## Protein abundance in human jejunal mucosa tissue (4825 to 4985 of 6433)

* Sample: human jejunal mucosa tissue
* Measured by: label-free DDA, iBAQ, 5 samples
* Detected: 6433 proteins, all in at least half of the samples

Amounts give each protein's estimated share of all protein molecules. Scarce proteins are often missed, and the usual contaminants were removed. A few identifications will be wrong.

PTPN9 (Tyrosine-protein phosphatase non-receptor type 9) [P43378]: 3 ppm; SASH3 (SAM and SH3 domain-containing protein 3) [O75995]: 3 ppm, detected in 4 of 5; CMTR1 (Cap-specific mRNA (nucleoside-2'-O-)-methyltransferase 1) [Q8N1G2]: 3 ppm; DEPTOR (DEP domain-containing mTOR-interacting protein) [Q8TB45]: 3 ppm; TFIP11 (Tuftelin-interacting protein 11) [Q9UBB9]: 3 ppm; TAF5 (Transcription initiation factor TFIID subunit 5) [Q15542]: 3 ppm, detected in 3 of 5; DDX19B (ATP-dependent RNA helicase DDX19B) [Q9UMR2]: 3 ppm, detected in 4 of 5; CDK2 (Cyclin-dependent kinase 2) [P24941]: 3 ppm, detected in 3 of 5; PTPRJ (Receptor-type tyrosine-protein phosphatase eta) [Q12913]: 3 ppm, detected in 4 of 5; PHC2 (Polyhomeotic-like protein 2) [Q8IXK0]: 3 ppm, detected in 4 of 5; HPR (Haptoglobin-related protein) [P00739]: 3 ppm, detected in 4 of 5; PPP2R5C (Serine/threonine-protein phosphatase 2A 56 kDa regulatory subunit gamma isoform) [Q13362]: 3 ppm; RARS2 (Probable arginine--tRNA ligase, mitochondrial) [Q5T160]: 3 ppm; ELP6 (Elongator complex protein 6) [Q0PNE2]: 3 ppm, detected in 4 of 5; AP4M1 (AP-4 complex subunit mu-1) [O00189]: 3 ppm; MBD3 (Methyl-CpG-binding domain protein 3) [O95983]: 3 ppm; RASA1 (Ras GTPase-activating protein 1) [P20936]: 2.9 ppm; ARRB2 (Beta-arrestin-2) [P32121]: 2.9 ppm; OSBPL7 (Oxysterol-binding protein-related protein 7) [Q9BZF2]: 2.9 ppm, detected in 4 of 5; ITIH5 (Inter-alpha-trypsin inhibitor heavy chain H5) [Q86UX2]: 2.9 ppm, detected in 4 of 5; ZDHHC13 (Palmitoyltransferase ZDHHC13) [Q8IUH4]: 2.9 ppm, detected in 4 of 5; C9orf78 (Splicing factor C9orf78) [Q9NZ63]: 2.9 ppm, detected in 4 of 5; PALM2AKAP2 (PALM2-AKAP2 fusion protein) [Q9Y2D5]: 2.9 ppm; RRP12 (RRP12-like protein) [Q5JTH9]: 2.9 ppm; LDLRAP1 (Low density lipoprotein receptor adapter protein 1) [Q5SW96]: 2.9 ppm, detected in 4 of 5.
FKBP15 (FK506-binding protein 15) [Q5T1M5]: 2.9 ppm; KANK3 (KN motif and ankyrin repeat domain-containing protein 3) [Q6NY19]: 2.9 ppm, detected in 3 of 5; NAGS (N-acetylglutamate synthase, mitochondrial) [Q8N159]: 2.9 ppm, detected in 4 of 5; NFKBIB (NF-kappa-B inhibitor beta) [Q15653]: 2.9 ppm, detected in 3 of 5; PPP1R21 (Protein phosphatase 1 regulatory subunit 21) [Q6ZMI0]: 2.9 ppm; VPS50 (Syndetin) [Q96JG6]: 2.9 ppm; TIMM21 (Mitochondrial import inner membrane translocase subunit Tim21) [Q9BVV7]: 2.9 ppm, detected in 3 of 5; XPC (DNA repair protein complementing XP-C cells) [Q01831]: 2.9 ppm; ACP6 (Lysophosphatidic acid phosphatase type 6) [Q9NPH0]: 2.9 ppm, detected in 4 of 5; RAPH1 (Ras-associated and pleckstrin homology domains-containing protein 1) [Q70E73]: 2.9 ppm; USP47 (Ubiquitin carboxyl-terminal hydrolase 47) [Q96K76]: 2.9 ppm; ITGA1 (Integrin alpha-1) [P56199]: 2.9 ppm, detected in 4 of 5; UBFD1 (Ubiquitin domain-containing protein UBFD1) [O14562]: 2.9 ppm, detected in 3 of 5; PUM1 (Pumilio homolog 1) [Q14671]: 2.9 ppm; RCL1 (RNA 3'-terminal phosphate cyclase-like protein) [Q9Y2P8]: 2.9 ppm; TRMT61B (tRNA (adenine(58)-N(1))-methyltransferase, mitochondrial) [Q9BVS5]: 2.9 ppm; TMEM126B (Complex I assembly factor TMEM126B, mitochondrial) [Q8IUX1]: 2.9 ppm, detected in 4 of 5; HVCN1 (Voltage-gated hydrogen channel 1) [Q96D96]: 2.9 ppm, detected in 3 of 5; DIP2B (Disco-interacting protein 2 homolog B) [Q9P265]: 2.9 ppm; ABCF2 (ATP-binding cassette sub-family F member 2) [Q9UG63]: 2.9 ppm; UTP3 (Something about silencing protein 10) [Q9NQZ2]: 2.9 ppm; ERBIN (Erbin) [Q96RT1]: 2.9 ppm; OMA1 (Metalloendopeptidase OMA1, mitochondrial) [Q96E52]: 2.9 ppm, detected in 4 of 5; MINK1 (Misshapen-like kinase 1) [Q8N4C8]: 2.9 ppm; TSPYL1 (Testis-specific Y-encoded-like protein 1) [Q9H0U9]: 2.9 ppm, detected in 4 of 5.
MED25 (Mediator of RNA polymerase II transcription subunit 25) [Q71SY5]: 2.9 ppm, detected in 4 of 5; TMEM62 (Transmembrane protein 62) [Q0P6H9]: 2.9 ppm; XRCC4 (DNA repair protein XRCC4) [Q13426]: 2.9 ppm; GCC2 (GRIP and coiled-coil domain-containing protein 2) [Q8IWJ2]: 2.9 ppm; DHRSX (Polyprenol dehydrogenase) [Q8N5I4]: 2.9 ppm, detected in 3 of 5; COPS7B (COP9 signalosome complex subunit 7b) [Q9H9Q2]: 2.9 ppm, detected in 4 of 5; ASCC3 (Activating signal cointegrator 1 complex subunit 3) [Q8N3C0]: 2.9 ppm; Ncald (Neurocalcin-delta) [Q91X97]: 2.9 ppm, detected in 3 of 5; VPS53 (Vacuolar protein sorting-associated protein 53 homolog) [Q5VIR6]: 2.9 ppm; GUCY2C (Guanylyl cyclase C) [P25092]: 2.9 ppm; Uxs1 (UDP-glucuronic acid decarboxylase 1) [Q91XL3]: 2.9 ppm, detected in 4 of 5; NOL11 (Nucleolar protein 11) [Q9H8H0]: 2.9 ppm; DUSP12 (Dual specificity protein phosphatase 12) [Q9UNI6]: 2.9 ppm, detected in 4 of 5; TRAPPC9 (Trafficking protein particle complex subunit 9) [Q96Q05]: 2.8 ppm; WDR12 (Ribosome biogenesis protein WDR12) [Q9GZL7]: 2.8 ppm; PISD (Phosphatidylserine decarboxylase proenzyme, mitochondrial) [Q9UG56]: 2.8 ppm, detected in 4 of 5; MTO1 (5-taurinomethyluridine-[tRNA] synthase subunit MTO1, mitochondrial) [Q9Y2Z2]: 2.8 ppm, detected in 4 of 5; CLCN3 (H(+)/Cl(-) exchange transporter 3) [P51790]: 2.8 ppm; NUP58 (Nucleoporin p58/p45) [Q9BVL2]: 2.8 ppm; TMTC3 (Protein O-mannosyl-transferase TMTC3) [Q6ZXV5]: 2.8 ppm; DDA1 (DET1- and DDB1-associated protein 1) [Q9BW61]: 2.8 ppm, detected in 3 of 5; ITPRID2 (Protein ITPRID2) [P28290]: 2.8 ppm; HPF1 (Histone PARylation factor 1) [Q9NWY4]: 2.8 ppm, detected in 3 of 5; YTHDF2 (YTH domain-containing family protein 2) [Q9Y5A9]: 2.8 ppm, detected in 4 of 5; SCAF4 (SR-related and CTD-associated factor 4) [O95104]: 2.8 ppm.
NEMF (Ribosome quality control complex subunit NEMF) [O60524]: 2.8 ppm, detected in 4 of 5; CSNK1G3 (Casein kinase I isoform gamma-3) [Q9Y6M4]: 2.8 ppm, detected in 4 of 5; TMEM176B (Transmembrane protein 176B) [Q3YBM2]: 2.8 ppm, detected in 3 of 5; CAPN15 (Calpain-15) [O75808]: 2.8 ppm, detected in 4 of 5; MRPL32 (Large ribosomal subunit protein bL32m) [Q9BYC8]: 2.8 ppm, detected in 4 of 5; PCID2 (PCI domain-containing protein 2) [Q5JVF3]: 2.8 ppm; MGAT4B (Alpha-1,3-mannosyl-glycoprotein 4-beta-N-acetylglucosaminyltransferase B) [Q9UQ53]: 2.8 ppm, detected in 4 of 5; PDSS1 (All trans-polyprenyl-diphosphate synthase PDSS1) [Q5T2R2]: 2.8 ppm; NFIA (Nuclear factor 1 A-type) [Q12857]: 2.8 ppm, detected in 3 of 5; HIF1AN (Hypoxia-inducible factor 1-alpha inhibitor) [Q9NWT6]: 2.8 ppm, detected in 3 of 5; EXOSC10 (Exosome complex component 10) [Q01780]: 2.8 ppm; AK4 (Adenylate kinase 4, mitochondrial) [P27144]: 2.8 ppm, detected in 4 of 5; Polr2k (DNA-directed RNA polymerases I, II, and III subunit RPABC4) [Q63871]: 2.8 ppm, detected in 3 of 5; IPO11 (Importin-11) [Q9UI26]: 2.8 ppm; NUDCD3 (NudC domain-containing protein 3) [Q8IVD9]: 2.8 ppm, detected in 4 of 5; ABHD4 ((Lyso)-N-acylphosphatidylethanolamine lipase) [Q8TB40]: 2.8 ppm, detected in 3 of 5; MCMBP (Mini-chromosome maintenance complex-binding protein) [Q9BTE3]: 2.8 ppm; CLN5 (Bis(monoacylglycero)phosphate synthase CLN5) [O75503]: 2.8 ppm, detected in 4 of 5; CAAP1 (Caspase activity and apoptosis inhibitor 1) [Q9H8G2]: 2.8 ppm, detected in 4 of 5; ROCK1 (Rho-associated protein kinase 1) [Q13464]: 2.8 ppm; MINPP1 (Multiple inositol polyphosphate phosphatase 1) [Q9UNW1]: 2.8 ppm; RFC5 (Replication factor C subunit 5) [P40937]: 2.8 ppm, detected in 4 of 5; TBK1 (Serine/threonine-protein kinase TBK1) [Q9UHD2]: 2.8 ppm; APLP2 (Amyloid beta precursor like protein 2) [Q06481]: 2.8 ppm; DDX47 (Probable ATP-dependent RNA helicase DDX47) [Q9H0S4]: 2.8 ppm.
IPO13 (Importin-13) [O94829]: 2.8 ppm, detected in 4 of 5; ADAM15 (Disintegrin and metalloproteinase domain-containing protein 15) [Q13444]: 2.8 ppm, detected in 4 of 5; HLTF (Helicase-like transcription factor) [Q14527]: 2.8 ppm, detected in 4 of 5; MTOR (Serine/threonine-protein kinase mTOR) [P42345]: 2.8 ppm; RPRD2 (Regulation of nuclear pre-mRNA domain-containing protein 2) [Q5VT52]: 2.7 ppm; PLOD2 (Procollagen-lysine,2-oxoglutarate 5-dioxygenase 2) [O00469]: 2.7 ppm; LARP7 (La-related protein 7) [Q4G0J3]: 2.7 ppm, detected in 4 of 5; SPOUT1 (28S rRNA (uridine-N(3))-methyltransferase) [Q5T280]: 2.7 ppm; DDX24 (ATP-dependent RNA helicase DDX24) [Q9GZR7]: 2.7 ppm, detected in 4 of 5; CDK18 (Cyclin-dependent kinase 18) [Q07002]: 2.7 ppm; LIAS (Lipoyl synthase, mitochondrial) [O43766]: 2.7 ppm, detected in 3 of 5; CLASP2 (CLIP-associating protein 2) [O75122]: 2.7 ppm; PDRG1 (p53 and DNA damage-regulated protein 1) [Q9NUG6]: 2.7 ppm, detected in 3 of 5; CHEK2 (Serine/threonine-protein kinase Chk2) [O96017]: 2.7 ppm, detected in 4 of 5; PI4K2A (Phosphatidylinositol 4-kinase type 2-alpha) [Q9BTU6]: 2.7 ppm, detected in 4 of 5; TMEM59 (Transmembrane protein 59) [Q9BXS4]: 2.7 ppm, detected in 4 of 5; TIMM22 (Mitochondrial import inner membrane translocase subunit Tim22) [Q9Y584]: 2.7 ppm; ACTR5 (Actin-related protein 5) [Q9H9F9]: 2.7 ppm, detected in 4 of 5; PDP1 ([Pyruvate dehydrogenase [acetyl-transferring]]-phosphatase 1, mitochondrial) [Q9P0J1]: 2.7 ppm; GLMN (Glomulin) [Q92990]: 2.7 ppm; DPH1 (2-(3-amino-3-carboxypropyl)histidine synthase subunit 1) [Q9BZG8]: 2.7 ppm, detected in 3 of 5; INSR (Insulin receptor) [P06213]: 2.7 ppm; RAB23 (Ras-related protein Rab-23) [Q9ULC3]: 2.7 ppm, detected in 4 of 5; C1GALT1C1 (C1GALT1-specific chaperone 1) [Q96EU7]: 2.7 ppm, detected in 4 of 5; SLC35E1 (Solute carrier family 35 member E1) [Q96K37]: 2.7 ppm, detected in 3 of 5.
SEMA4G (Semaphorin-4G) [Q9NTN9]: 2.7 ppm, detected in 3 of 5; DOCK7 (Dedicator of cytokinesis protein 7) [Q96N67]: 2.7 ppm; Rxrb (Retinoic acid receptor RXR-beta) [P28704]: 2.7 ppm, detected in 4 of 5; YRDC (Threonylcarbamoyl-AMP synthase) [Q86U90]: 2.7 ppm, detected in 3 of 5; ANKS1A (Ankyrin repeat and SAM domain-containing protein 1A) [Q92625]: 2.7 ppm; Mapk8 (Mitogen-activated protein kinase 8) [Q91Y86]: 2.7 ppm, detected in 4 of 5; WDR36 (WD repeat-containing protein 36) [Q8NI36]: 2.7 ppm, detected in 4 of 5; PPL (Periplakin) [O60437]: 2.7 ppm; LGALS8 (Galectin-8) [O00214]: 2.7 ppm, detected in 4 of 5; FBXO21 (F-box only protein 21) [O94952]: 2.7 ppm; SLC25A51/SLC25A52 (Mitochondrial nicotinamide adenine dinucleotide transporter SLC25A51) [Q9H1U9]: 2.7 ppm; Hs2st1 (Heparan sulfate 2-O-sulfotransferase 1) [Q8R3H7]: 2.7 ppm, detected in 4 of 5; AP5Z1 (AP-5 complex subunit zeta-1) [O43299]: 2.7 ppm, detected in 4 of 5; TMF1 (TATA element modulatory factor) [P82094]: 2.7 ppm; CEBPZ (CCAAT/enhancer-binding protein zeta) [Q03701]: 2.7 ppm; RBM26 (RNA-binding protein 26) [Q5T8P6]: 2.7 ppm; SLC6A8 (Sodium- and chloride-dependent creatine transporter 1) [P48029]: 2.7 ppm, detected in 3 of 5; LRP10 (Low-density lipoprotein receptor-related protein 10) [Q7Z4F1]: 2.7 ppm, detected in 3 of 5; ITGA4 (Integrin alpha-4) [P13612]: 2.7 ppm, detected in 3 of 5; YTHDC1 (YTH domain-containing protein 1) [Q96MU7]: 2.7 ppm, detected in 4 of 5; DIAPH2 (Protein diaphanous homolog 2) [O60879]: 2.7 ppm; IPO8 (Importin-8) [O15397]: 2.7 ppm; RSL24D1 (Probable ribosome biogenesis protein RLP24) [Q9UHA3]: 2.7 ppm, detected in 3 of 5; GANC (Neutral alpha-glucosidase C) [Q8TET4]: 2.7 ppm; MED22 (Mediator of RNA polymerase II transcription subunit 22) [Q15528]: 2.7 ppm, detected in 4 of 5.
SYNE1 (Nesprin-1) [Q8NF91]: 2.7 ppm; CNST (Consortin) [Q6PJW8]: 2.7 ppm; GIMAP7 (GTPase IMAP family member 7) [Q8NHV1]: 2.7 ppm, detected in 4 of 5; SIPA1 (Signal-induced proliferation-associated protein 1) [Q96FS4]: 2.7 ppm, detected in 4 of 5; ALG13 (UDP-N-acetylglucosamine transferase subunit ALG13) [Q9NP73]: 2.6 ppm, detected in 4 of 5; MPP7 (MAGUK p55 subfamily member 7) [Q5T2T1]: 2.6 ppm, detected in 4 of 5; HTATSF1 (17S U2 SnRNP complex component HTATSF1) [O43719]: 2.6 ppm; POSTN (Periostin) [Q15063]: 2.6 ppm; ARL6IP4 (ADP-ribosylation factor-like protein 6-interacting protein 4) [Q66PJ3]: 2.6 ppm, detected in 4 of 5; SLC7A1 (High affinity cationic amino acid transporter 1) [P30825]: 2.6 ppm, detected in 4 of 5; Sgk3 (Serine/threonine-protein kinase Sgk3) [Q9ERE3]: 2.6 ppm, detected in 4 of 5.